# RRBP1 – Rib_recp_KP_reg domain-containing protein in Gallus gallus

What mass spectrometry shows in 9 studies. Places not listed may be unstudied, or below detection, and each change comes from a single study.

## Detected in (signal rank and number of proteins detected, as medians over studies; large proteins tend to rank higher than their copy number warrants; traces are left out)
embryonic fibroblasts	#31 of 2300 (1 study)
bursa of Fabricius (Gallus gallus with Reticuloendotheliosis virus)	#99 of 5600 (1 study)
liver	#230 of 3300 (2 studies, 79 to 380)
skeletal muscle	#140 of 1000 (1 study)
midbrain	#480 of 5800 (1 study)
chondrogenic micromass culture	#660 of 5900 (1 study)
DT40 cells	#830 of 6100 (1 study)
brain	#2400 of 6300 (1 study)

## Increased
chondrogenic micromass cultures from chicken embryonic limb bud chondroprogenitor cells | day 15 vs day 1 of chondrogenic culture | 2.7x (n=3)
chondrogenic micromass cultures from chicken embryonic limb bud chondroprogenitor cells | day 6 vs day 1 of chondrogenic culture | 1.6x (n=3)

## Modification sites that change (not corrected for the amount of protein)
S165 phosphorylation (F1P0K1): chicken embryos (blastoderm) | 4 h incubation at 37.8 °C vs diapause | 1.4x higher (n=3)